## Protein composition of polysomes from human Huh7 cells 12 h after Zika virus infection (1 to 240 of 960)

Polysomes were isolated from human Huh7 hepatoma cells 12 hours after infection with Zika virus, and their proteins identified by mass spectrometry. Zika is a flavivirus whose positive-strand RNA genome is translated on endoplasmic reticulum membranes into one polyprotein that is then cut into viral proteins.

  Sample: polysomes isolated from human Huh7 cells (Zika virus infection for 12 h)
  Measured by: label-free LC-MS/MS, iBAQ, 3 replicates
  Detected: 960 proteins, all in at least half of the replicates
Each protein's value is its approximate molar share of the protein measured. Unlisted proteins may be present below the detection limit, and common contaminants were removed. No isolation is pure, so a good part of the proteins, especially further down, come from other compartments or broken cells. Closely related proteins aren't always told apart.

| rank | gene | abundance (%) | seen in | annotated in |
| --- | --- | --- | --- | --- |
| 1 | RPLP1 | 3.2 | 3/3 |  |
| 2 | RPS14 | 3.1 | 3/3 | cytoplasm and nucleus |
| 3 | RPL7 | 2.7 | 3/3 | cytoplasm |
| 4 | NPM1 | 2.6 | 3/3 | nucleus and nucleolus |
| 5 | RPL30 | 2.6 | 3/3 | cytoplasm |
| 6 | RPLP2 | 2.6 | 3/3 |  |
| 7 | RPS8 | 2.5 | 3/3 | cytoplasm and membrane |
| 8 | RPL7A | 2.4 | 3/3 | cytoplasm |
| 9 | RPL13 | 2.2 | 3/3 | cytoplasm |
| 10 | RPS29 | 1.9 | 3/3 | cytoplasm and cytosol |
| 11 | RPL23A | 1.8 | 3/3 | cytoplasm and nucleus |
| 12 | RPL38 | 1.5 | 3/3 | cytoplasm |
| 13 | RPSA | 1.5 | 3/3 | cell membrane and cytoplasm |
| 14 | RPS18 | 1.4 | 3/3 | cytoplasm |
| 15 | RPS23 | 1.4 | 3/3 | cytoplasm and cytosol |
| 16 | RPL35 | 1.3 | 3/3 | cytoplasm |
| 17 | RPL27 | 1.3 | 3/3 | cytoplasm and cytosol |
| 18 | RPL11 | 1.3 | 3/3 | nucleus and nucleolus |
| 19 | RPL5 | 1.3 | 3/3 | cytoplasm and nucleus |
| 20 | RPL19 | 1.3 | 3/3 | cytoplasm |
| 21 | RPL14 | 1.3 | 3/3 | cytoplasm |
| 22 | RPS12 | 1.3 | 3/3 | cytoplasm and nucleus |
| 23 | RPL22 | 1.2 | 3/3 | cytoplasm |
| 24 | RPS28 | 1.2 | 3/3 | cytoplasm and cytosol |
| 25 | RPS17 | 1.2 | 3/3 | cytoplasm and nucleus |
| 26 | RPL36AL | 1.1 | 3/3 | cytoplasm |
| 27 | RPS27A | 1.1 | 3/3 | cytoplasm and nucleus |
| 28 | RPS25 | 1.1 | 3/3 | cytoplasm |
| 29 | RPS3 | 1.1 | 3/3 | cytoplasm and nucleus |
| 30 | RPS3A | 1.1 | 3/3 | cytoplasm and nucleus |
| 31 | RPL28 | 1.1 | 3/3 | cytoplasm |
| 32 | RPS26/RPS26P11 | 1.1 | 3/3 | cytoplasm and cytosol |
| 33 | RPL36 | 1.1 | 3/3 | cytoplasm and cytosol |
| 34 | RPS11 | 1 | 3/3 | cytoplasm and nucleus |
| 35 | RPS27 | 1 | 3/3 | cytoplasm and nucleus |
| 36 | RPL17 | 1 | 3/3 | cytoplasm |
| 37 | RPL10A | 1 | 3/3 | cytoplasm |
| 38 | RPS5 | 1 | 3/3 | cytoplasm and nucleus |
| 39 | RPS9 | 0.99 | 3/3 | cytoplasm and nucleus |
| 40 | RPS6 | 0.99 | 3/3 | cytoplasm and nucleus |
| 41 | RPL18A | 0.98 | 3/3 | cytoplasm |
| 42 | RPL32 | 0.95 | 3/3 | cytoplasm |
| 43 | RPL13A | 0.93 | 3/3 | cytoplasm |
| 44 | RPL10 | 0.92 | 3/3 | cytoplasm |
| 45 | RPL3 | 0.92 | 3/3 | nucleus and nucleolus |
| 46 | RPL37A | 0.91 | 3/3 | cytoplasm |
| 47 | RPL31 | 0.87 | 3/3 | cytoplasm |
| 48 | RPS24 | 0.85 | 3/3 | cytoplasm and nucleus |
| 49 | RPL15 | 0.83 | 3/3 | cytoplasm |
| 50 | RPL9 | 0.83 | 3/3 | cytoplasm |
| 51 | RPL6 | 0.82 | 3/3 | cytoplasm and cytosol |
| 52 | RPL23 | 0.8 | 3/3 | cytoplasm |
| 53 | RPL21 | 0.78 | 3/3 | cytoplasm and cytosol |
| 54 | RPS7 | 0.77 | 3/3 | cytoplasm and cytoskeleton |
| 55 | RPS13 | 0.76 | 3/3 | cytoplasm and nucleus |
| 56 | RPL27A | 0.75 | 3/3 | cytoplasm |
| 57 | RPS21 | 0.74 | 3/3 | cytoplasm and cytosol |
| 58 | RPL34 | 0.74 | 3/3 | cytoplasm and cytosol |
| 59 | RPLP0/RPLP0P6 | 0.71 | 3/3 | nucleus and cytoplasm |
| 60 | NCL | 0.71 | 3/3 | nucleus and nucleolus |
| 61 | RPS19 | 0.69 | 3/3 | cytoplasm and nucleus |
| 62 | RACK1 | 0.69 | 3/3 | cell membrane and cytoplasm |
| 63 | RPS16 | 0.69 | 3/3 | cytoplasm and nucleus |
| 64 | RPS20 | 0.69 | 3/3 | cytoplasm |
| 65 | RPL24 | 0.68 | 3/3 | cytoplasm |
| 66 | RPL39P5/RPL39 | 0.66 | 3/3 |  |
| 67 | RPL26 | 0.65 | 3/3 | cytoplasm |
| 68 | YPEL5 | 0.65 | 3/3 | nucleus and cytoplasm |
| 69 | RPS10 | 0.61 | 3/3 | cytoplasm and nucleus |
| 70 | RPL8 | 0.6 | 3/3 | cytoplasm |
| 71 | RPL18 | 0.57 | 3/3 | cytoplasm and cytosol |
| 72 | RPS2 | 0.56 | 3/3 | cytoplasm and nucleus |
| 73 | RRBP1 | 0.54 | 3/3 | endoplasmic reticulum |
| 74 | RPS15A | 0.53 | 3/3 | cytoplasm and nucleus |
| 75 | H1-4 | 0.51 | 3/3 | nucleus and chromosome |
| 76 | FAU | 0.49 | 3/3 | cytoplasm and nucleus |
| 77 | RPL4 | 0.47 | 3/3 | cytoplasm |
| 78 | PABPC1 | 0.45 | 3/3 | cytoplasm and stress granule |
| 79 | YBX1 | 0.4 | 3/3 | cytoplasm and nucleus |
| 80 | RPL35A | 0.38 | 3/3 | cytoplasm |
| 81 | SERBP1 | 0.34 | 3/3 | cytoplasm and nucleus |
| 82 | RPL29 | 0.32 | 3/3 | cytoplasm |
| 83 | RPL12 | 0.3 | 3/3 | cytoplasm |
| 84 | TUBA1C | 0.28 | 3/3 | cytoplasm and cytoskeleton |
| 85 | TUBB4B | 0.25 | 3/3 | cytoplasm and cytoskeleton |
| 86 | H1-5 | 0.23 | 3/3 | nucleus and chromosome |
| 87 | UBA52/UBC | 0.23 | 3/3 | cytoplasm and nucleus |
| 88 | IGF2BP1 | 0.2 | 3/3 | nucleus and cytoplasm |
| 89 | VIM | 0.2 | 3/3 | cytoplasm and cytoskeleton |
| 90 | PRKCB/KRT8 | 0.19 | 3/3 | cytoplasm and nucleus |
| 91 | DDX21 | 0.18 | 3/3 | nucleus and nucleolus |
| 92 | EEF1A1/EEF1A1P5 | 0.16 | 3/3 | cytoplasm and nucleus |
| 93 | H4C1 | 0.12 | 3/3 | nucleus and chromosome |
| 94 | ILF3 | 0.11 | 3/3 | nucleus and nucleolus |
| 95 | HSPA8 | 0.1 | 3/3 | cytoplasm and melanosome |
| 96 | ILF2 | 0.098 | 3/3 | nucleus and nucleolus |
| 97 | SRSF3 | 0.093 | 3/3 | nucleus and cytoplasm |
| 98 | MAGEB2 | 0.089 | 3/3 |  |
| 99 | LIN28B | 0.086 | 3/3 | nucleus and nucleolus |
| 100 | SPATS2L | 0.085 | 3/3 | cytoplasm and nucleus |
| 101 | H2BC14/H2BC15/H2BC9/… | 0.084 | 3/3 | nucleus and chromosome |
| 102 | RPS15 | 0.08 | 3/3 | cytoplasm |
| 103 | BRIX1 | 0.076 | 3/3 | nucleus and nucleolus |
| 104 | LLPH | 0.076 | 3/3 | nucleus and nucleolus |
| 105 | HNRNPM | 0.074 | 3/3 | nucleus and nucleolus |
| 106 | L1RE1 | 0.072 | 3/3 | nucleus and nucleolus |
| 107 | G3BP1 | 0.07 | 3/3 | cytoplasm and cytosol |
| 108 | RSL1D1 | 0.069 | 3/3 | nucleus and nucleolus |
| 109 | SYNCRIP | 0.069 | 3/3 | cytoplasm and microsome |
| 110 | PABPC4 | 0.064 | 3/3 | cytoplasm |
| 111 | CAPRIN1 | 0.062 | 3/3 | cytoplasm and cytoplasmic ribonucleoprotein granule |
| 112 | STAU1 | 0.062 | 3/3 | cytoplasm and rough endoplasmic reticulum |
| 113 | SRP14 | 0.06 | 3/3 | cytoplasm |
| 114 | HNRNPA1/HNRNPA1L2 | 0.06 | 3/3 | nucleus and cytoplasm |
| 115 | TUBA1B | 0.058 | 3/3 | cytoplasm and cytoskeleton |
| 116 | SNRPD1 | 0.057 | 3/3 | cytoplasm and cytosol |
| 117 | GYG1 | 0.057 | 3/3 | cytoplasm and nucleus |
| 118 | NOP56 | 0.055 | 3/3 | nucleus and nucleolus |
| 119 | PRPF19 | 0.055 | 3/3 | nucleus and nucleoplasm |
| 120 | DHX9 | 0.054 | 3/3 | nucleus and nucleoplasm |
| 121 | TPM4 | 0.053 | 3/3 | cytoplasm and cytoskeleton |
| 122 | HNRNPA0 | 0.053 | 3/3 | nucleus |
| 123 | ALYREF | 0.052 | 3/3 | nucleus and cytoplasm |
| 124 | SND1 | 0.049 | 3/3 | cytoplasm and nucleus |
| 125 | H2AC7/H2AC14/H2AC12/… | 0.047 | 3/3 | nucleus and chromosome |
| 126 | HNRNPC | 0.047 | 3/3 | nucleus |
| 127 | TUBB | 0.046 | 3/3 | cytoplasm and cytoskeleton |
| 128 | EBNA1BP2 | 0.046 | 3/3 | nucleus and nucleolus |
| 129 | G6PD | 0.046 | 3/3 | cytoplasm and cytosol |
| 130 | CHLSN | 0.045 | 3/3 | secreted |
| 131 | PHB1 | 0.044 | 3/3 | mitochondrion and nucleus |
| 132 | NOP2 | 0.044 | 3/3 | nucleus and nucleolus |
| 133 | PA2G4 | 0.044 | 3/3 | cytoplasm and nucleus |
| 134 | HSPA5 | 0.043 | 3/3 | endoplasmic reticulum and melanosome |
| 135 | SNRPD3 | 0.041 | 3/3 | cytoplasm and cytosol |
| 136 | HNRNPR | 0.041 | 3/3 | nucleus and microsome |
| 137 | SLC25A6 | 0.04 | 3/3 | mitochondrion and membrane |
| 138 | DDX5 | 0.039 | 3/3 | nucleus and nucleolus |
| 139 | KARS1 | 0.038 | 3/3 | cytoplasm and cytosol |
| 140 | SUB1 | 0.036 | 3/3 | nucleus |
| 141 | H1-2 | 0.036 | 3/3 | nucleus and chromosome |
| 142 | UPF1 | 0.035 | 3/3 | cytoplasm and p-body |
| 143 | TUBB2B | 0.035 | 3/3 | cytoplasm and cytoskeleton |
| 144 | HP1BP3 | 0.035 | 3/3 | nucleus and chromosome |
| 145 | PHB2 | 0.035 | 3/3 | mitochondrion and cytoplasm |
| 146 | GAPDH | 0.035 | 3/3 | cytoplasm and cytosol |
| 147 | SMCHD1 | 0.034 | 3/3 | chromosome |
| 148 | H3C15 | 0.034 | 3/3 | nucleus and chromosome |
| 149 | EIF6 | 0.032 | 3/3 | cytoplasm and nucleus |
| 150 | PGRMC2 | 0.03 | 3/3 | membrane and nucleus |
| 151 | AKR1C1 | 0.029 | 3/3 | cytoplasm and cytosol |
| 152 | H1-0 | 0.029 | 3/3 | nucleus and chromosome |
| 153 | TOP1 | 0.029 | 3/3 | nucleus and nucleolus |
| 154 | IGF2BP3 | 0.029 | 3/3 | nucleus and cytoplasm |
| 155 | SLC25A3 | 0.029 | 3/3 | mitochondrion |
| 156 | PRKDC | 0.028 | 3/3 | nucleus and nucleolus |
| 157 | F7 | 0.028 | 3/3 | secreted |
| 158 | ELAVL1 | 0.028 | 3/3 | cytoplasm and nucleus |
| 159 | RPN2 | 0.027 | 3/3 | endoplasmic reticulum |
| 160 | BAG2 | 0.027 | 3/3 |  |
| 161 | ELOC | 0.027 | 2/3 | nucleus |
| 162 | ERH | 0.027 | 3/3 | nucleus |
| 163 | STOM | 0.026 | 3/3 | cell membrane and cytoplasm |
| 164 | KCNJ2/PFN3 | 0.026 | 3/3 | cell membrane and sarcolemma |
| 165 | EPRS1 | 0.026 | 3/3 | cytoplasm and cytosol |
| 166 | HNRNPU | 0.026 | 3/3 | nucleus and chromosome |
| 167 | SNRPD2 | 0.025 | 3/3 | cytoplasm and cytosol |
| 168 | NPM3 | 0.025 | 3/3 | nucleus and nucleolus |
| 169 | HNRNPD | 0.025 | 3/3 | nucleus and cytoplasm |
| 170 | RPN1 | 0.025 | 3/3 | endoplasmic reticulum and melanosome |
| 171 | SNRPE | 0.025 | 3/3 | cytoplasm and cytosol |
| 172 | LRRC59 | 0.024 | 3/3 | microsome membrane and endoplasmic reticulum |
| 173 | FARSB | 0.024 | 3/3 | cytoplasm |
| 174 | LARP1 | 0.024 | 3/3 | cytoplasm and cytoplasmic granule |
| 175 | FARSA | 0.024 | 3/3 | cytoplasm |
| 176 | ACTBL2 | 0.023 | 3/3 | cytoplasm and cytoskeleton |
| 177 | SRSF5 | 0.023 | 3/3 | nucleus |
| 178 | SRSF7 | 0.022 | 3/3 | nucleus and cytoplasm |
| 179 | ATAD3A | 0.022 | 3/3 | mitochondrion |
| 180 | AIMP1 | 0.022 | 3/3 | nucleus and cytoplasm |
| 181 | LYAR | 0.022 | 3/3 | nucleus and nucleolus |
| 182 | AIMP2 | 0.022 | 3/3 | cytoplasm and cytosol |
| 183 | HNRNPL | 0.021 | 3/3 | nucleus and nucleoplasm |
| 184 | CSNK2A1/CSNK2A3 | 0.021 | 3/3 | nucleus |
| 185 | SNRPB/SNRPN | 0.021 | 3/3 | cytoplasm and cytosol |
| 186 | RBM39 | 0.02 | 3/3 | nucleus |
| 187 | SRSF1 | 0.02 | 3/3 | cytoplasm and nucleus |
| 188 | COPE | 0.02 | 3/3 | cytoplasm and Golgi |
| 189 | SRSF2 | 0.02 | 3/3 | nucleus and nucleoplasm |
| 190 | TUBB8 | 0.02 | 3/3 | cytoplasm and cytoskeleton |
| 191 | MOV10 | 0.019 | 3/3 | cytoplasm and p-body |
| 192 | NOP58 | 0.019 | 3/3 | nucleus and nucleolus |
| 193 | FBL | 0.019 | 3/3 | nucleus and nucleolus |
| 194 | UBTF | 0.018 | 3/3 | nucleus and nucleolus |
| 195 | RPS27L | 0.018 | 3/3 |  |
| 196 | LUC7L2/FMC1 | 0.018 | 3/3 | nucleus and nucleoplasm |
| 197 | CDK1 | 0.018 | 3/3 | nucleus and cytoplasm |
| 198 | TPD52L2 | 0.018 | 3/3 |  |
| 199 | HACD3 | 0.018 | 3/3 | endoplasmic reticulum |
| 200 | PARP1 | 0.017 | 3/3 | chromosome and nucleus |
| 201 | MYO1B | 0.017 | 3/3 |  |
| 202 | COPA | 0.017 | 3/3 | cytoplasm and Golgi |
| 203 | MTDH | 0.016 | 3/3 | endoplasmic reticulum and nucleus |
| 204 | COPB2 | 0.016 | 3/3 | cytoplasm and cytosol |
| 205 | SRP9 | 0.016 | 3/3 | cytoplasm |
| 206 | HNRNPAB | 0.016 | 3/3 | nucleus and cytoplasm |
| 207 | ZC3HAV1 | 0.016 | 3/3 | cytoplasm and nucleus |
| 208 | DDX18 | 0.016 | 3/3 | nucleus and nucleolus |
| 209 | SRSF6 | 0.016 | 3/3 | nucleus |
| 210 | DNAJB2/ATP5F1A | 0.016 | 3/3 | cytoplasm and nucleus |
| 211 | ETFB | 0.016 | 3/3 | mitochondrion |
| 212 | RRP1/MARS1 | 0.016 | 3/3 | nucleus and nucleolus |
| 213 | QARS1 | 0.015 | 3/3 | cytoplasm and cytosol |
| 214 | TUBB6 | 0.015 | 3/3 | cytoplasm and cytoskeleton |
| 215 | RBM34 | 0.015 | 3/3 | nucleus and nucleolus |
| 216 | SSRP1 | 0.015 | 3/3 | nucleus and nucleolus |
| 217 | G3BP2 | 0.014 | 3/3 | cytoplasm and stress granule |
| 218 | NHP2 | 0.014 | 3/3 | nucleus and nucleolus |
| 219 | PEG10 | 0.014 | 3/3 | extracellular vesicle membrane and cytoplasm |
| 220 | RRP1B | 0.014 | 3/3 | nucleus and nucleolus |
| 221 | HDLBP | 0.014 | 3/3 | cytoplasm and nucleus |
| 222 | EEF1D | 0.014 | 3/3 | nucleus |
| 223 | H1-1 | 0.014 | 3/3 | nucleus and chromosome |
| 224 | HNRNPH1 | 0.014 | 3/3 | nucleus and nucleoplasm |
| 225 | ASPH | 0.014 | 3/3 | endoplasmic reticulum and sarcoplasmic reticulum membrane |
| 226 | GRWD1 | 0.013 | 3/3 | nucleus and nucleolus |
| 227 | EEF1G | 0.013 | 3/3 |  |
| 228 | C11orf98 | 0.013 | 3/3 |  |
| 229 | DKC1 | 0.013 | 3/3 | nucleus and nucleolus |
| 230 | DDOST | 0.013 | 3/3 | endoplasmic reticulum |
| 231 | SMN1 | 0.013 | 3/3 | nucleus and gem |
| 232 | SNRPG/SNRPGP15 | 0.013 | 3/3 | cytoplasm and cytosol |
| 233 | MYL6 | 0.013 | 3/3 |  |
| 234 | SPP1 | 0.013 | 2/3 | secreted |
| 235 | GARS1 | 0.013 | 3/3 | cytoplasm and cell projection |
| 236 | SLC25A5 | 0.013 | 3/3 | mitochondrion and membrane |
| 237 | RRS1 | 0.013 | 3/3 | nucleus and nucleolus |
| 238 | RBM14 | 0.013 | 3/3 | nucleus and nucleolus |
| 239 | NIP7 | 0.013 | 3/3 | nucleus and nucleolus |
| 240 | CENPV | 0.013 | 3/3 | chromosome and centromere |

The most abundant proteins are nearly all ribosomal proteins of both subunits, with nucleophosmin close to the top. Endoplasmic reticulum proteins such as aspartyl/asparaginyl beta-hydroxylase and erlin-2 appear at lower levels, consistent with translation on ER-bound polysomes.